ATP-grasp domain-containing protein (PP_2330), Pseudomonas putida

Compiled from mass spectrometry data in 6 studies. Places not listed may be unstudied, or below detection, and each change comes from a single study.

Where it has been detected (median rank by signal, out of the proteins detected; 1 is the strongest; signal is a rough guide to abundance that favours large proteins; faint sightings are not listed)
* cultured cells  rank 1300 of 2600 (4 studies, 1200 to 1900)

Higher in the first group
* 48 h vs 8 h in deepwell plates [Pseudomonas putida KT2440 engineered strain 2595]: 1.5-fold (n=3)
* CRISPRi PP_0368+PP_0751+PP_0812 vs control strain [Pseudomonas putida KT2440 CRISPRi strains engineered for isoprenol production]: 2.9-fold (n=3)
* CRISPRi PP_0368+PP_0751+PP_4189 vs control strain [Pseudomonas putida KT2440 CRISPRi strains engineered for isoprenol production]: 2.4-fold (n=3)
* CRISPRi PP_0751+PP_0814+PP_4189 vs control strain [Pseudomonas putida KT2440 CRISPRi strains engineered for isoprenol production]: 2.6-fold (n=3)
* CRISPRi PP_0812+PP_0813+PP_4189 vs control strain [Pseudomonas putida KT2440 CRISPRi strains engineered for isoprenol production]: 3.5-fold (n=3)
* CRISPRi PP_0812+PP_0815+PP_4189 vs control strain [Pseudomonas putida KT2440 CRISPRi strains engineered for isoprenol production]: 2.9-fold (n=3)